## Mus musculus Ccser2, Serine-rich coiled-coil domain-containing protein 2 [Q3UHI0]

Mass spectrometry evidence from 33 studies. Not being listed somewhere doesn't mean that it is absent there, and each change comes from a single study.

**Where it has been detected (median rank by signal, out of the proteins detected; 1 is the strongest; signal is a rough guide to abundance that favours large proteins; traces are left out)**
  testis — rank 3000 of 9500 (2 studies, 310 to 5600)
  kidney tubules — rank 2600 of 6600 (1 study)
  sciatic nerve — rank 2700 of 6700 (4 studies, 1900 to 3100)
  striatum — rank 3600 of 8800 (1 study)
  nucleus pulposus — rank 2900 of 4300 (1 study)
  dorsal root ganglion — rank 4000 of 7900 (3 studies, 3000 to 4600)
  podocytes — rank 4300 of 7400 (1 study)
  glomerulus — rank 4100 of 6300 (3 studies, 3000 to 4100)
  glomeruli — rank 5100 of 9700 (1 study)
  kidney — rank 4400 of 7000 (2 studies, 4100 to 4600)
  brain — rank 5000 of 8900 (4 studies, 4500 to 5800)
  lung — rank 5300 of 7900 (1 study)
  spinal cord stem cell cultures — rank 5300 of 7700 (1 study)
  hepatoma cells — rank 5700 of 8600 (1 study)
  kidney glomerulus — rank 5900 of 8800 (1 study)

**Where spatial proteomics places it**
  cytoplasm — liver

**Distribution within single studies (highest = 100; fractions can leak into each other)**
  sciatic nerve 100, dorsal root ganglion 41, dorsal spinal cord 13

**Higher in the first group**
  intestinal epithelial cells isolated from the colon of mice; wild-type Citrobacter rodentium infection vs uninfected: 1.7-fold (n=2)

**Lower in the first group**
  splenic follicular B cells from mice, sorted and activated in culture with anti-IgM and IL-4 for 24 h; Myc knockout vs control: 1.6-fold (n=3)
  mouse Hepa1-6 hepatoma cells; 6-AN/Cys@ZIF-8 (24 h) vs untreated: 1.6-fold (n=4)
  primary hepatocytes isolated from liver of adult male C57BL/6NTac mice and 2D-cultured vs liver of adult male C57BL/6NTac mice; 24 h 2D culture of primary hepatocytes vs whole liver: quantified only in Liver (n=8)
  testes of adult mice; Mov10l1 conditional knockout vs littermate control: quantified only in Control (n=5)

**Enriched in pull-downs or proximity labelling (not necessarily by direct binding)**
  biotinylated proteins captured from hippocampal CA1 pyramidal neurons of mice; Homer1 intrabody-TurboID vs control TurboID: 4.8-fold (n=4)

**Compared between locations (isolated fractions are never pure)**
  Mus musculus; cTECs vs mTECs: 1.4-fold lower (n=3)
  Mus musculus nuclear extract; kidney vs liver, ZT4: 2.2-fold higher (n=3)
  Mus musculus nuclear extract; kidney vs liver, ZT7: 3.7-fold higher (n=3)
  Mus musculus nuclear extract; lung vs liver, ZT7: 3.7-fold higher (n=3)

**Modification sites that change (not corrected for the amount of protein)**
  S226 phosphorylation (Q3UHI0): mouse 3T3-L1 adipocytes differentiated in culture; insulin (100 nM, 10 min) vs no insulin, in control cells: 1.9-fold higher (n=6)
  S226 phosphorylation (Q3UHI0): mouse 3T3-L1 adipocytes differentiated in culture; dexamethasone vs untreated, both insulin-stimulated: 1.5-fold lower (n=4)